== Smcr8 (Guanine nucleotide exchange protein SMCR8), Mus musculus ==

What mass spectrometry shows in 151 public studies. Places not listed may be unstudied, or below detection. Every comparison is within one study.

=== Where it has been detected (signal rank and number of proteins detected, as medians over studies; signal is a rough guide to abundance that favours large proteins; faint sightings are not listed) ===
nucleus accumbens [#1100 of 5400 (1 study)]
midbrain [#1900 of 5100 (1 study)]
pericytes [#2000 of 5000 (1 study)]
thalamus [#2800 of 8800 (1 study)]
N9 microglia [#2400 of 6300 (1 study)]
brain [#2400 of 6000 (25 studies, middle half 2300 to 3300)]
pancreatic islets [#3000 of 8500 (2 studies, 2200 to 3800)]
striatum [#2600 of 6100 (6 studies, 1600 to 3200)]
hypothalamus [#2600 of 6200 (6 studies, 2200 to 4600)]
MH22a cells [#2700 of 6300 (1 study)]
cortical neurons [#2800 of 6700 (2 studies, 2800 to 2900)]
prefrontal cortex [#2800 of 6200 (3 studies, 2700 to 3500)]
gonadal adipose tissue [#2800 of 6400 (1 study)]
B cells [#3100 of 7500 (1 study)]
NSC-34 cells [#2900 of 6300 (1 study)]
left ventricle [#2600 of 4900 (1 study)]
dentate gyrus [#2600 of 4700 (1 study)]
left atrium [#2800 of 5500 (1 study)]
cultured microglia [#3300 of 7000 (1 study)]
bone marrow-derived macrophages [#3100 of 6300 (6 studies, 1900 to 3600)]
cortical astrocytes [#3200 of 6500 (1 study)]
BV-2 cells [#3600 of 8100 (1 study)]
IMG microglial cells [#3600 of 8100 (1 study)]
primary myoblasts [#3100 of 6000 (1 study)]
right ventricle [#2900 of 5100 (1 study)]
MutuDC cells [#3300 of 6400 (1 study)]
immortalized bone marrow-derived macrophages [#2800 of 4400 (1 study)]
cortical neurons (Mus musculus with West Nile virus) [#3000 of 4800 (1 study)]
Hepa 1-6 cells [#3800 of 7800 (1 study)]
brown adipose tissue [#3500 of 6300 (2 studies, 2300 to 4600)]
ML-1 cells [#3700 of 7000 (1 study)]
right atrium [#3300 of 5500 (2 studies, 2900 to 3600)]
heart [#3100 of 4900 (1 study)]
cerebral cortex [#3700 of 6800 (7 studies, 1700 to 4400)]
cerebellum [#3600 of 6600 (5 studies, 2800 to 3900)]
hippocampus [#3400 of 5800 (17 studies, middle half 3000 to 3700)]
small intestine [#3300 of 5200 (1 study)]
liver sinusoidal endothelial cells [#3700 of 6500 (1 study)]
subcutaneous white adipose tissue [#3600 of 6100 (3 studies, 2900 to 5300)]
bone marrow [#3700 of 6200 (1 study)]
corpus callosum [#3300 of 5100 (2 studies, 3000 to 3600)]
spinal cord macrophages [#4200 of 8400 (1 study)]
liver [#3900 of 7000 (9 studies, middle half 3500 to 4300)]
soleus muscle [#3200 of 4800 (1 study)]
spleen [#3800 of 6300 (2 studies, 3500 to 4000)]
subcutaneous adipose tissue [#4400 of 8700 (1 study)]
splenic red pulp macrophages [#3800 of 6400 (1 study)]
visceral adipose tissue [#4500 of 8700 (1 study)]
large intestine [#4100 of 7300 (1 study)]
adipose tissue [#3900 of 6500 (1 study)]
podocytes [#4200 of 7400 (1 study)]
lung [#4100 of 7000 (1 study)]
hippocampal neurons [#4200 of 7300 (2 studies, 4100 to 4400)]
kidney [#4100 of 6600 (4 studies, 3700 to 4600)]
forebrain [#4300 of 7600 (1 study)]
embryonic fibroblasts [#4300 of 7300 (6 studies, 3800 to 5800)]
preosteoclasts [#3800 of 5600 (1 study)]
kidney tubules [#4200 of 6600 (1 study)]
stomach [#4400 of 7100 (1 study)]
glomeruli [#5300 of 9700 (1 study)]
muscle stem cells [#4500 of 6900 (1 study)]
C2C12 cells [#4700 of 7200 (1 study)]
lung fibroblasts [#4700 of 7100 (1 study)]
primary neurons [#5400 of 9200 (1 study)]
Th2 cells [#4800 of 7200 (1 study)]
hepatoma cells [#5300 of 8600 (1 study)]
B16-F10 cells [#4900 of 7400 (1 study)]
CD8+ T cells [#5100 of 7700 (1 study)]
pancreas [#5200 of 7900 (1 study)]
microglia [#5500 of 8500 (2 studies, 4400 to 6500)]
posterior presomitic mesoderm [#5100 of 7400 (1 study)]

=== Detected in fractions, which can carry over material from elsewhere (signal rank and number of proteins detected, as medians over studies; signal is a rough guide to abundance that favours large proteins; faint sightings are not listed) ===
cerebral cortex, synaptoneurosomes [#2300 of 8600 (1 study)]

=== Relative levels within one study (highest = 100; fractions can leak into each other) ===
brain 100, liver 36, kidney 30
cultured microglia 100, BV-2 cells 86, microglia 20
brain 100, heart 69, skeletal muscle 60, gonadal adipose tissue 58, down to stomach 32
fractions of 4T1 cells: blebbisomes 100, large extracellular vesicles 99, 2800 g pellet 65, small extracellular vesicles 32

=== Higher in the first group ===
primary B cells from mouse lymph nodes; activated vs naive: 2.2x (n=3)
CD19+ B cells sorted from lymph nodes of adult C57BL/6 mice; LPS and IL-4 (24 h) vs naive: 1.8x (n=3)
B cells purified from lymph nodes of adult C57BL/6 mice; anti-CD40 + IL-4 (40 h) vs naive: 2x (n=3)
B cells purified from lymph nodes of adult C57BL/6 mice; anti-IgM + anti-CD40 (40 h) vs naive: 2.6x (n=3)
B cells purified from lymph nodes of adult C57BL/6 mice; anti-IgM + anti-CD40 + IL-4 (40 h) vs naive: 2.5x (n=3)
B cells purified from lymph nodes of adult C57BL/6 mice; anti-IgM + IL-4 (40 h) vs naive: 2.4x (n=3)
cytoplasmic fraction of bone marrow cells from INR leukemic mice co-cultured with bone marrow endothelial cells; Compound 27 Elovl1 inhibitor (5 days) vs vehicle: 1.9x (n=3)
membrane fraction of bone marrow cells from INR leukemic mice co-cultured with bone marrow endothelial cells; Compound 27 Elovl1 inhibitor (7 days) vs vehicle: 1.7x (n=3)
brain of C57BL/6J mice; 4 weeks vs 1 week of age: 1.8x (n=9)
cultured Kras-driven mouse cancer cells (PMXS vector control line); 24 h starvation vs untreated: 1.4x (n=3)
primary CD4+ T cells from mice transduced with an empty vector; CD3/CD28 activation for 24 h vs non-stimulated, empty vector: 1.9x (n=4)
primary CD4+ T cells from mice transduced with an empty vector; CD3/CD28 activation for 48 h vs non-stimulated, empty vector: 2.2x (n=4)
immortalized mouse macrophages (wild type); LPS (6 h) vs untreated: 1.8x (n=3)
immortalized mouse macrophages (wild type); LPS (24 h) vs untreated: 1.9x (n=3)
immortalized mouse macrophages with CRISPR MARCKS knockout; LPS (24 h) vs untreated, in MARCKS knockout cells: 1.7x (n=3)
cytoplasmic fraction of livers from 3-month-old C57BL/6 mice; hepatocyte-specific Atg7 knockout vs control: 4x
cytoplasmic fraction of livers from 3-month-old C57BL/6 mice; hepatocyte Atg7 knockout with p62 S351A vs control: 2.3x
pancreatic islets of female mice; beta-cell Vps41 knockout vs floxed control: 2.7x (n=3)

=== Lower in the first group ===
EpCAM+ colonic epithelial cells sorted from distal colon of C57BL/6 mice; wild-type C. rodentium-attached cells (6 dpi) vs uninfected: 1.4x (n=3)
EpCAM+ colonic epithelial cells sorted from distal colon of C57BL/6 mice; CRM12 C. rodentium-attached cells (6 dpi) vs uninfected: 1.4x (n=3)
cytoplasmic fraction of livers from 3-month-old C57BL/6 mice; p62 T352A knock-in vs p62 wild type, both with hepatocyte Atg7 knockout: 4.4x

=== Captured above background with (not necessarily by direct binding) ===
anti-HA pull-downs from immortalized mouse embryonic fibroblasts; LysoTag lysosome IP vs mock IP, VPS35 D620N: quantified only in D620N lysosome IP (n=6)
streptavidin pull-downs of APEX2-biotinylated proteins from the striatum of adult mice with Anxa1-Cre-targeted dopamine axons; Anxa1-Cre APEX2 pull-down vs Cre-negative control, Lrrk2 G2019S vehicle: quantified only in G2019S vehicle (n=3)

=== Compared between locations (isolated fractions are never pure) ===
Mus musculus; dorsal spinal cord vs dorsal root ganglia: 4.1x higher (n=6)
Mus musculus; kidney vs brain: 3.4x lower (n=2)
Mus musculus; kidney vs brain: 1.7x lower (n=2)
Mus musculus; liver vs brain: 2.8x lower (n=2)
Mus musculus; liver vs brain: 1.6x lower (n=2)

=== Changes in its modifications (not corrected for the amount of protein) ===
S416 phosphorylation (Q3UMB5): 3T3-L1 adipocytes differentiated in culture from fibroblasts; insulin stimulation vs no insulin, both untreated: 6.3x higher (n=4)
S416 phosphorylation (Q3UMB5): mouse 3T3-L1 adipocytes differentiated in culture; insulin (100 nM, 10 min) vs no insulin, in control cells: 4.6x higher (n=6)
S416 phosphorylation (Q3UMB5): mouse 3T3-L1 adipocytes differentiated in culture; insulin (100 nM, 10 min) vs no insulin, in chronic insulin-treated cells: 3.6x higher (n=4)
S416 phosphorylation (Q3UMB5): mouse 3T3-L1 adipocytes differentiated in culture; insulin (100 nM, 10 min) vs no insulin, in dexamethasone-treated cells: 2.3x higher (n=4)
S416 phosphorylation (Q3UMB5): mouse 3T3-L1 adipocytes differentiated in culture; insulin (100 nM, 10 min) vs no insulin, in MPQ-treated cells: 5.2x higher (n=4); this study has 2 more such comparisons
S416 phosphorylation (Q3UMB5): mouse NIH3T3 cell clones stably expressing human Erk1; day 3 vs day 1 after plating, Erk1 R84H: 4x lower (n=3)
S416 phosphorylation (Q3UMB5): mouse NMuMG mammary epithelial cells stably expressing the indicated construct; Fgfr2 lacking exon 18 overexpression vs GFP: 1.5x higher (n=4)
S486 phosphorylation (Q3UMB5): ULK1/ULK2 double knockout mouse embryonic fibroblasts; HBSS starvation (1 h) vs fed DMEM, in ULK1-re-expressing cells: 1.7x higher (n=5)
S488 phosphorylation (Q3UMB5): mouse 3T3-L1 adipocytes differentiated in culture; chronic insulin vs untreated, both insulin-stimulated: 2.5x lower (n=4)
S488 phosphorylation (Q3UMB5): mouse 3T3-L1 adipocytes differentiated in culture; dexamethasone vs untreated, both insulin-stimulated: 1.8x higher (n=4)
S488 phosphorylation (Q3UMB5): mouse 3T3-L1 adipocytes differentiated in culture; antimycin A vs untreated, both insulin-stimulated: 2.7x higher (n=4)
S488 phosphorylation (Q3UMB5): mouse 3T3-L1 adipocytes differentiated in culture; dexamethasone vs untreated, both unstimulated: 2.9x higher (n=4)
S488 phosphorylation (Q3UMB5): mouse Ba/F3 cells expressing FLT3-ITD with the insertion in the tyrosine kinase domain; quizartinib (24 h) vs untreated: 3.3x higher (n=4)
S488 phosphorylation (Q3UMB5): mouse embryonic stem cells grown in SILAC medium; etoposide (0.5 µM, 4 h) vs untreated: 5.7x lower (n=2)
S491 phosphorylation (Q3UMB5): mouse 3T3-L1 adipocytes differentiated in culture; chronic insulin vs untreated, both insulin-stimulated: 4.4x lower (n=4)
S497 phosphorylation (Q3UMB5): mouse 3T3-L1 adipocytes differentiated in culture; chronic insulin vs untreated, both insulin-stimulated: 4.9x lower (n=4)
S497 phosphorylation (Q3UMB5): mouse 3T3-L1 adipocytes differentiated in culture; antimycin A vs untreated, both insulin-stimulated: 1.7x higher (n=4)
S497 phosphorylation (Q3UMB5): mouse Ba/F3 pro-B cells expressing JAK2 V617F; MEK inhibitor vs DMSO: 1.8x lower (n=4)
S497 phosphorylation (Q3UMB5): ULK1/ULK2 double knockout mouse embryonic fibroblasts; HBSS starvation (1 h) vs fed DMEM, in ULK1-re-expressing cells: 1.9x higher (n=5)
S520 phosphorylation (Q3UMB5): mouse 3T3-L1 adipocytes differentiated in culture; dexamethasone vs untreated, both unstimulated: 3.8x higher (n=4)
T493 phosphorylation (Q3UMB5): ULK1/ULK2 double knockout mouse embryonic fibroblasts; HBSS starvation (1 h) vs fed DMEM, in ULK1-re-expressing cells: 2.3x higher (n=5)
T493 phosphorylation (Q3UMB5): quiescent primary lung fibroblasts from mice, grown to confluence in culture; 32 °C vs 37 °C, both in 350 mOsm/l medium: 1.4x higher (n=2)
T510 phosphorylation (Q3UMB5): cortex of 4-6 week-old mice; TrkC D240A;D242A knock-in vs wild type: 1.4x higher (n=4)